Mus musculus A2m (Alpha-2-macroglobulin-P) [Q6GQT1]

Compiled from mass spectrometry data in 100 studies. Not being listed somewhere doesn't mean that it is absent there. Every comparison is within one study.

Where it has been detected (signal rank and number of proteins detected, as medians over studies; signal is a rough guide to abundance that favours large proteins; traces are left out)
calvaria  #19 of 4600 (1 study)
cornea (Mus musculus with Homo sapiens)  #10 of 830 (1 study)
cornea  #16 of 1000 (2 studies, 9 to 23)
cerebrospinal fluid  #45 of 900 (8 studies, middle half 35 to 71)
blood plasma (Mus musculus with Candida albicans)  #33 of 450 (1 study)
amniotic fluid  #42 of 530 (1 study)
forearm bone  #150 of 6400 (1 study)
skeletal muscle endothelial cells  #71 of 810 (1 study)
pelvis  #200 of 6100 (1 study)
femur  #300 of 6200 (1 study)
heart endothelial cells  #140 of 820 (1 study)
lung endothelial cells  #150 of 900 (1 study)
muscle satellite cells  #260 of 2700 (1 study)
pancreatic islets  #440 of 5900 (3 studies, 340 to 2300)
blood plasma  #130 of 460 (15 studies, middle half 70 to 180)
back skin  #460 of 3600 (1 study)
blood serum  #180 of 520 (5 studies, 38 to 550)
hippocampal slice culture  #350 of 1800 (1 study)
ear dermis  #440 of 2000 (1 study)
kidney cortex  #450 of 1800 (1 study)
abscess interface (Mus musculus with Staphylococcus aureus)  #510 of 2200 (1 study)
reticulocytes  #550 of 2500 (1 study)
efferent mesenteric lymph  #220 of 350 (1 study)
ascites  #450 of 1500 (2 studies, 390 to 500)
synovial fluid  #550 of 2000 (1 study)
embryo head  #1100 of 7400 (1 study)
neural retina  #980 of 5300 (1 study)
embryo  #1000 of 5700 (1 study)
kidney abscess (Mus musculus with Staphylococcus aureus)  #810 of 2100 (1 study)
cortical thymic epithelial cells  #980 of 2900 (1 study)
brain endothelial cells  #1300 of 4100 (2 studies, 170 to 2300)
hepatocytes  #1700 of 5900 (2 studies, 1300 to 2000)
cardiomyocytes  #1800 of 5800 (2 studies, 800 to 2700)
cortico-hippocampal neurons  #1700 of 3800 (1 study)
heart left ventricle  #1600 of 2900 (1 study)
microglia  #2800 of 8500 (2 studies, 2100 to 3500)
retina  #2500 of 5900 (6 studies, 1200 to 4000)
leukemia stem cells  #2600 of 6100 (2 studies, 920 to 4300)
forepaw  #2000 of 3500 (1 study)
hippocampus  #2900 of 6700 (3 studies, 2600 to 3200)
posterior presomitic mesoderm  #3600 of 7400 (1 study)
cortical GFP-negative cells  #2900 of 4700 (1 study)
neocortex  #3100 of 5100 (1 study)
cerebellum  #3400 of 6200 (4 studies, 350 to 4600)
brain  #3500 of 6600 (3 studies, 330 to 5700)
striatum  #3800 of 7800 (1 study)
small intestine epithelium  #3300 of 4900 (1 study)
cerebral cortex  #3900 of 6800 (1 study)
dorsal root ganglion  #4500 of 8800 (2 studies, 4100 to 4900)
spinal cord macrophages  #4900 of 8400 (1 study)
thalamus  #5100 of 8800 (1 study)
colon  #5000 of 7500 (1 study)
somites  #5000 of 7500 (1 study)
spleen  #5300 of 8300 (1 study)
anterior presomitic mesoderm  #5100 of 7500 (1 study)

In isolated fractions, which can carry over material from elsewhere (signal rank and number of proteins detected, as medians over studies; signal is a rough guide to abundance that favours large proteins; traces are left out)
placenta, extracellular vesicles  #3 of 1200 (1 study)
lung, extracellular vesicles  #46 of 2600 (1 study)
cerebrospinal fluid, depleted of abundant proteins  #16 of 220 (1 study)
bone marrow neutrophils, neutrophil extracellular traps (Mus musculus with SFTS virus)  #110 of 4200 (1 study)

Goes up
MYCi361 vs untreated, both activated — primary B cells from mouse lymph nodes — 2.1x (n=3)
anti-CD40 (40 h) vs naive — B cells purified from lymph nodes of adult C57BL/6 mice — 2.4x (n=3)
Candida albicans infection vs naive, in wild-type mice — blood plasma of C57BL/6J wild-type mice — 33x (n=6)
yeast infection (72 h) vs naive, in wild-type mice — blood plasma of 8-week-old C57BL/6J wild-type mice — 33x (n=6)
APPPS1 transgenic vs non-transgenic — cerebrospinal fluid of old mice — 1.5x (n=8)
A30P alpha-synuclein transgenic vs wild type, at 18 months of age — cerebrospinal fluid of mice — 3.3x (n=6)
18 months vs 3 months of age, A30P transgenic — cerebrospinal fluid of mice — 3.3x (n=6)
cardiomyocyte Rhot1/2 knockout vs control, at 4 weeks of age — left ventricular heart tissue of mice with cardiomyocyte-selective Rhot1/2 deletion or controls — 1.3x (n=6)
liver-specific Uox knockout vs control — kidney of mice with hepatocyte-specific Uox deletion and control mice — 3.6x (n=6)
Apc/Smad4 intestinal cancer cachexia vs wild-type littermates, females — liver of C57BL/6N-background mice — 1.5x (n=2)
Apc/Smad4 intestinal cancer cachexia vs wild-type littermates, males — liver of C57BL/6N-background mice — 2.4x (n=2)
P0 vs E17 — neocortex lysate of CD-1 mice — 2.1x (n=3)
rd10 (vehicle-treated) vs normal C57BL/6J — neural retina of mice at postnatal day 18 — 5.9x (n=4)
AdipoR1 knockout vs wild type — neural retina of mice — quantified only in AdipoR1 KO retina (n=6)
Rho P23H/WT retinitis pigmentosa model vs wild type — retinas of adult C57BL/6J mice — 19x (n=8)
rd10 retinal degeneration vs wild type — retinas of young adult C57BL/6J mice raised in the dark until P28 then in cyclic light — quantified only in rd10 (n=6)
corneal abrasion (18 h) vs basal, in Pax6+/+ mice — tears of adult female mice — quantified only in Female WT abraded (n=5)
corneal abrasion (18 h) vs basal, in Pax6+/+ mice — tears of adult male mice — quantified only in Male WT abraded (n=5)

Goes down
LPS and IL-4 (24 h) vs naive — CD19+ B cells sorted from lymph nodes of adult C57BL/6 mice — 2.2x (n=3)
anti-CD40 + IL-4 (40 h) vs naive — B cells purified from lymph nodes of adult C57BL/6 mice — 4.1x (n=3)
anti-IgM (40 h) vs naive — B cells purified from lymph nodes of adult C57BL/6 mice — 2.9x (n=3)
anti-IgM + anti-CD40 (40 h) vs naive — B cells purified from lymph nodes of adult C57BL/6 mice — 3.6x (n=3)
anti-IgM + anti-CD40 + IL-4 (40 h) vs naive — B cells purified from lymph nodes of adult C57BL/6 mice — 6.5x (n=3)
anti-IgM + IL-4 (40 h) vs naive — B cells purified from lymph nodes of adult C57BL/6 mice — 9.6x (n=3)
5 days after Trypanosoma brucei brucei infection vs before infection, in control Black mice — blood plasma of C57BL/6 (Black) mice — 3.7x (n=4)
5 days after Trypanosoma brucei brucei infection vs before infection, in haptoglobin-knockout mice — blood plasma of haptoglobin-knockout mice — 5x (n=4)
12 days after Trypanosoma brucei brucei infection vs before infection, in control Black mice — blood plasma of C57BL/6 (Black) mice — 4.5x (n=3)
12 days after Trypanosoma brucei brucei infection vs before infection, in haptoglobin-knockout mice — blood plasma of haptoglobin-knockout mice — 2.9x (n=3)
malaria-associated ARDS at 7 days post-infection vs uninfected control — TCA/acetone-precipitated serum of adult male DBA/2 mice — 3.4x (n=4)
Coxiella burnetii infection vs uninfected — extracellular vesicles from J774 mouse macrophage cultures — 2.2x

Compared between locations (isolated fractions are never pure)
posterior PSM vs anterior PSM — Mus musculus — 3.3x higher (n=3)